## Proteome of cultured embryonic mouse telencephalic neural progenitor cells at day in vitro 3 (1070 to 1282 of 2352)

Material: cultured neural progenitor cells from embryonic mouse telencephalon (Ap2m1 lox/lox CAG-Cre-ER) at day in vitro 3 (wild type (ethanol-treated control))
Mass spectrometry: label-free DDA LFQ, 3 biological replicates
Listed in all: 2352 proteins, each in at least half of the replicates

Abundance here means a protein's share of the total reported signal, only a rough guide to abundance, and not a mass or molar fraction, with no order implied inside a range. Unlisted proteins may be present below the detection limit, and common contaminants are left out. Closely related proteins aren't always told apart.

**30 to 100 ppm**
Abcf1 (ATP-binding cassette sub-family F member 1) [Q6P542]; Adnp (Activity-dependent neuroprotector homeobox protein) [Q9Z103]; Adrm1 (Proteasomal ubiquitin receptor ADRM1) [Q9JKV1]; Adss2 (Adenylosuccinate synthetase isozyme 2) [P46664]; Aldh1a2 (Retinal dehydrogenase 2) [Q62148]; Anapc1 (Anaphase-promoting complex subunit 1) [P53995]; Anapc2 (Anaphase-promoting complex subunit 2) [Q8BZQ7]; Ank2 (Ankyrin-2) [Q8C8R3]; Ap3d1 (AP-3 complex subunit delta-1) [O54774]; Apip (Methylthioribulose-1-phosphate dehydratase) [Q9WVQ5]; Arf5 (ADP-ribosylation factor 5) [P84084]; Arpc5 (Actin-related protein 2/3 complex subunit 5) [Q9CPW4]; Atat1 (Alpha-tubulin N-acetyltransferase 1) [Q8K341]; Atp5f1d (ATP synthase F(1) complex subunit delta, mitochondrial) [Q9D3D9]; Atrx (Transcriptional regulator ATRX) [Q61687]; Atxn2 (Ataxin-2) [O70305]; Bgn (Biglycan) [P28653]; Blvrb (Flavin reductase (NADPH)) [Q923D2]; Brox (BRO1 domain-containing protein BROX) [Q8K2Q7]; Camk2g (Calcium/calmodulin-dependent protein kinase type II subunit gamma) [Q923T9]; Carhsp1 (Calcium-regulated heat stable protein 1) [Q9CR86]; Cbl (E3 ubiquitin-protein ligase CBL) [P22682]; Cdv3 (Protein CDV3) [Q4VAA2]; Cfdp1 (Craniofacial development protein 1) [O88271]; Chchd2 (Coiled-coil-helix-coiled-coil-helix domain-containing protein 2) [Q9D1L0].
Chtop (Chromatin target of PRMT1 protein) [Q9CY57]; Ciapin1 (Anamorsin) [Q8WTY4]; Cirbp (Cold-inducible RNA-binding protein) [P60824]; Clasp1 (CLIP-associating protein 1) [Q80TV8]; Clint1 (Clathrin interactor 1) [Q99KN9]; Cltb (Clathrin light chain B) [Q6IRU5]; Cnn2 (Calponin-2) [Q08093]; Cnpy2 (Protein canopy homolog 2) [Q9QXT0]; Col6a1 (Collagen alpha-1(VI) chain) [Q04857]; Copg2 (Coatomer subunit gamma-2) [Q9QXK3]; Cops7a (COP9 signalosome complex subunit 7a) [Q9CZ04]; Copz1 (Coatomer subunit zeta-1) [P61924]; Csnk2b (Casein kinase II subunit beta) [P67871]; Cstf2 (Cleavage stimulation factor subunit 2) [Q8BIQ5]; Cul3 (Cullin-3) [Q9JLV5]; Cwc22 (Pre-mRNA-splicing factor CWC22 homolog) [Q8C5N3]; Dhfr (Dihydrofolate reductase) [P00375]; Dhrs1 (Dehydrogenase/reductase SDR family member 1) [Q99L04]; Dis3 (Exosome complex exonuclease RRP44) [Q9CSH3]; Dkc1 (H/ACA ribonucleoprotein complex subunit DKC1) [Q9ESX5]; Dnajc7 (DnaJ homolog subfamily C member 7) [Q9QYI3]; Dnm1 (Dynamin-1) [P39053]; Drg1 (Developmentally-regulated GTP-binding protein 1) [P32233]; Eef1a2 (Elongation factor 1-alpha 2) [P62631]; Eef1e1 (Eukaryotic translation elongation factor 1 epsilon-1) [Q9D1M4].
Eif5b (Eukaryotic translation initiation factor 5B) [Q05D44]; Erc1 (ELKS/Rab6-interacting/CAST family member 1) [Q99MI1]; Erp29 (Endoplasmic reticulum resident protein 29) [P57759]; Fam136a (Protein FAM136A) [Q9CR98]; Fbln1 (Fibulin-1) [Q08879]; Fkbp2 (Peptidyl-prolyl cis-trans isomerase FKBP2) [P45878]; Fto (Alpha-ketoglutarate-dependent dioxygenase FTO) [Q8BGW1]; Gemin5 (Gem-associated protein 5) [Q8BX17]; Gfap (Glial fibrillary acidic protein) [P03995]; Gpd1l (Glycerol-3-phosphate dehydrogenase 1-like protein) [Q3ULJ0]; Gpsm1 (G-protein-signaling modulator 1) [Q6IR34]; Gpx4 (Phospholipid hydroperoxide glutathione peroxidase GPX4) [O70325]; H1-0 (Histone H1.0) [P10922]; H2ac20/Hist2h2aa1 (Histone H2A type 2-C) [Q64523]; Hdhd2 (Haloacid dehalogenase-like hydrolase domain-containing protein 2) [Q3UGR5]; Hook3 (Protein Hook homolog 3) [Q8BUK6]; Hp1bp3 (Heterochromatin protein 1-binding protein 3) [Q3TEA8]; Igf2bp1 (Insulin-like growth factor 2 mRNA-binding protein 1) [O88477]; Igf2bp2 (Insulin-like growth factor 2 mRNA-binding protein 2) [Q5SF07]; Igfbp2 (Insulin-like growth factor-binding protein 2) [P47877]; Ints1 (Integrator complex subunit 1) [Q6P4S8]; Ipo11 (Importin-11) [Q8K2V6]; Isyna1 (Inositol-3-phosphate synthase 1) [Q9JHU9]; Itsn1 (Intersectin-1) [Q9Z0R4]; Kdm1a (Lysine-specific histone demethylase 1A) [Q6ZQ88].
Khdrbs3 (KH domain-containing, RNA-binding, signal transduction-associated protein 3) [Q9R226]; Kif2a (Kinesin-like protein KIF2A) [P28740]; Kpna1 (Importin subunit alpha-5) [Q60960]; Lamtor3 (Ragulator complex protein LAMTOR3) [O88653]; Lancl1 (Glutathione S-transferase LANCL1) [O89112]; Lig3 (DNA ligase 3) [P97386]; Lims1 (LIM and senescent cell antigen-like-containing domain protein 1) [Q99JW4]; Lpp (Lipoma-preferred partner homolog) [Q8BFW7]; Lsm4 (U6 snRNA-associated Sm-like protein LSm4) [Q9QXA5]; Lxn (Latexin) [P70202]; Macroh2a1 (Core histone macro-H2A.1) [Q9QZQ8]; Map1lc3a (Microtubule-associated protein 1 light chain 3 alpha) [Q91VR7]; Map4k4 (Mitogen-activated protein kinase kinase kinase kinase 4) [P97820]; Mat2b (Methionine adenosyltransferase 2 subunit beta) [Q99LB6]; Mcrip1 (Mapk-regulated corepressor-interacting protein 1) [Q3UGS4]; Me1 (NADP-dependent malic enzyme) [P06801]; Memo1 (Protein MEMO1) [Q91VH6]; Mob4 (MOB-like protein phocein) [Q6PEB6]; Mov10 (Putative helicase MOV-10) [P23249]; Mpi (Mannose-6-phosphate isomerase) [Q924M7]; Mvk (Mevalonate kinase) [Q9R008]; Myo18a (Unconventional myosin-XVIIIa) [Q9JMH9]; Naxe (NAD(P)H-hydrate epimerase) [Q8K4Z3]; Ncoa5 (Nuclear receptor coactivator 5) [Q91W39]; Nedd8 (Ubiquitin-like protein NEDD8) [P29595].
Nfia (Nuclear factor 1 A-type) [Q02780]; Nherf1 (Na(+)/H(+) exchange regulatory cofactor NHE-RF1) [P70441]; Nid2 (Nidogen-2) [O88322]; Nit2 (Omega-amidase NIT2) [Q9JHW2]; Nova1 (RNA-binding protein Nova-1) [Q9JKN6]; Npl (N-acetylneuraminate lyase) [Q9DCJ9]; Nploc4 (Nuclear protein localization protein 4 homolog) [P60670]; Nrbp1 (Nuclear receptor-binding protein) [Q99J45]; Nrdc (Nardilysin) [Q8BHG1]; Nt5c2 (Cytosolic purine 5'-nucleotidase) [Q3V1L4]; Nudcd2 (NudC domain-containing protein 2) [Q9CQ48]; Nudt5 (ADP-sugar pyrophosphatase) [Q9JKX6]; Numa1 (Nuclear mitotic apparatus protein 1) [E9Q7G0]; Nup133 (Nuclear pore complex protein Nup133) [Q8R0G9]; Nup62 (Nuclear pore glycoprotein p62) [Q63850]; Pacsin2 (Protein kinase C and casein kinase substrate in neurons protein 2) [Q9WVE8]; Paip1 (Polyadenylate-binding protein-interacting protein 1) [Q8VE62]; Pcyt2 (Ethanolamine-phosphate cytidylyltransferase) [Q922E4]; Pdcd6 (Programmed cell death protein 6) [P12815]; Pdxp (Chronophin) [P60487]; Pfdn6 (Prefoldin subunit 6) [Q03958]; Pgp (Glycerol-3-phosphate phosphatase) [Q8CHP8]; Phf5a (PHD finger-like domain-containing protein 5A) [P83870]; Phyhipl (Phytanoyl-CoA hydroxylase-interacting protein-like) [Q8BGT8]; Plcg1 (1-phosphatidylinositol 4,5-bisphosphate phosphodiesterase gamma-1) [Q62077].
Plin3 (Perilipin-3) [Q9DBG5]; Plpbp (Pyridoxal phosphate homeostasis protein) [Q9Z2Y8]; Polr2b (DNA-directed RNA polymerase II subunit RPB2) [Q8CFI7]; Ppil1 (Peptidyl-prolyl cis-trans isomerase-like 1) [Q9D0W5]; Ppm1g (Protein phosphatase 1G) [Q61074]; Ppp1cb (Serine/threonine-protein phosphatase PP1-beta catalytic subunit) [P62141]; Ppp1r2 (Protein phosphatase inhibitor 2) [Q9DCL8]; Ppp4c (Serine/threonine-protein phosphatase 4 catalytic subunit) [P97470]; Ppp4r2 (Serine/threonine-protein phosphatase 4 regulatory subunit 2) [Q0VGB7]; Prkra (Interferon-inducible double-stranded RNA-dependent protein kinase activator A) [Q9WTX2]; Prmt5 (Protein arginine N-methyltransferase 5) [Q8CIG8]; Prpf40a (Pre-mRNA-processing factor 40 homolog A) [Q9R1C7]; Prpf6 (Pre-mRNA-processing factor 6) [Q91YR7]; Prps2 (Ribose-phosphate pyrophosphokinase 2) [Q9CS42]; Prpsap2 (Phosphoribosyl pyrophosphate synthase-associated protein 2) [Q8R574]; Purb (Transcriptional regulator protein Pur-beta) [O35295]; Pus7 (Pseudouridylate synthase 7 homolog) [Q91VU7]; Pycr3 (Pyrroline-5-carboxylate reductase 3) [Q9DCC4]; Rab1b (Ras-related protein Rab-1B) [Q9D1G1]; Rae1 (mRNA export factor) [Q8C570]; Raver1 (Ribonucleoprotein PTB-binding 1) [Q9CW46]; Rbfox2 (RNA binding protein fox-1 homolog 2) [Q8BP71]; Rcc1 (Regulator of chromosome condensation) [Q8VE37]; Rfc5 (Replication factor C subunit 5) [Q9D0F6]; RO60 (RNA-binding protein Ro60) [O08848].
Rpa2 (Replication protein A 32 kDa subunit) [Q62193]; Rprd1b (Regulation of nuclear pre-mRNA domain-containing protein 1B) [Q9CSU0]; Rrm2 (Ribonucleoside-diphosphate reductase subunit M2) [P11157]; Sar1b (Small COPII coat GTPase SAR1B) [Q9CQC9]; Sart1 (U4/U6.U5 tri-snRNP-associated protein 1) [Q9Z315]; Scfd1 (Sec1 family domain-containing protein 1) [Q8BRF7]; Scp2 (Sterol carrier protein 2) [P32020]; Sdha (Succinate dehydrogenase [ubiquinone] flavoprotein subunit, mitochondrial) [Q8K2B3]; Sec23b (Protein transport protein Sec23B) [Q9D662]; Septin3 (Neuronal-specific septin-3) [Q9Z1S5]; Serpine2 (Glia-derived nexin) [Q07235]; Sf3a2 (Splicing factor 3A subunit 2) [Q62203]; Sf3b6 (Splicing factor 3B subunit 6) [P59708]; Sh3glb1 (Endophilin-B1) [Q9JK48]; Sh3pxd2b (SH3 and PX domain-containing protein 2B) [A2AAY5]; Shmt1 (Serine hydroxymethyltransferase, cytosolic) [P50431]; Shmt2 (Serine hydroxymethyltransferase, mitochondrial) [Q9CZN7]; Skic8 (Superkiller complex protein 8) [Q9ERF3]; Smarcd3 (SWI/SNF-related matrix-associated actin-dependent regulator of chromatin subfamily D member 3) [Q6P9Z1]; Smarce1 (SWI/SNF-related matrix-associated actin-dependent regulator of chromatin subfamily E member 1) [O54941]; Smchd1 (Structural maintenance of chromosomes flexible hinge domain-containing protein 1) [Q6P5D8]; Snap47 (Synaptosomal-associated protein 47) [Q8R570]; Snrpb2 (U2 small nuclear ribonucleoprotein B'') [Q9CQI7]; Snw1 (SNW domain-containing protein 1) [Q9CSN1]; Snx1 (Sorting nexin-1) [Q9WV80].
Snx12 (Sorting nexin-12) [O70493]; Snx2 (Sorting nexin-2) [Q9CWK8]; Snx27 (Sorting nexin-27) [Q3UHD6]; Srpk2 (SRSF protein kinase 2) [O54781]; Stag2 (Cohesin subunit SA-2) [O35638]; Stau1 (Double-stranded RNA-binding protein Staufen homolog 1) [Q9Z108]; Stk3 (Serine/threonine-protein kinase 3) [Q9JI10]; Strbp (Spermatid perinuclear RNA-binding protein) [Q91WM1]; Strn3 (Striatin-3) [Q9ERG2]; Sumo3 (Small ubiquitin-related modifier 3) [Q9Z172]; Swap70 (Switch-associated protein 70) [Q6A028]; Sympk (Symplekin) [Q80X82]; Tagln2 (Transgelin-2) [Q9WVA4]; Tcof1 (Treacle protein) [O08784]; Tmed10 (Transmembrane emp24 domain-containing protein 10) [Q9D1D4]; Tnc (Tenascin) [Q80YX1]; Top1 (DNA topoisomerase 1) [Q04750]; Tpm2 (Tropomyosin beta chain) [P58774]; Trir (Telomerase RNA component interacting RNase) [Q9D735]; Trmt112 (Multifunctional methyltransferase subunit TRM112-like protein) [Q9DCG9]; Trnt1 (CCA tRNA nucleotidyltransferase 1, mitochondrial) [Q8K1J6]; Tsnax (Translin-associated protein X) [Q9QZE7]; Uba3 (NEDD8-activating enzyme E1 catalytic subunit) [Q8C878]; Uba5 (Ubiquitin-like modifier-activating enzyme 5) [Q8VE47]; Uba6 (Ubiquitin-like modifier-activating enzyme 6) [Q8C7R4].
Ube4b (Ubiquitin conjugation factor E4 B) [Q9ES00]; Ubqln4 (Ubiquilin-4) [Q99NB8]; Ubxn7 (UBX domain-containing protein 7) [Q6P5G6]; Uchl5 (Ubiquitin carboxyl-terminal hydrolase isozyme L5) [Q9WUP7]; Usp38 (Ubiquitin carboxyl-terminal hydrolase 38) [Q8BW70]; Usp39 (Ubiquitin carboxyl-terminal hydrolase 39) [Q3TIX9]; Usp47 (Ubiquitin carboxyl-terminal hydrolase 47) [Q8BY87]; Vasp (Vasodilator-stimulated phosphoprotein) [P70460]; Vcan (Versican core protein) [Q62059]; Wdr5 (WD repeat-containing protein 5) [P61965]; Xpo7 (Exportin-7) [Q9EPK7]; Ybx3 (Y-box-binding protein 3) [Q9JKB3]; Zc3h15 (Zinc finger CCCH domain-containing protein 15) [Q3TIV5].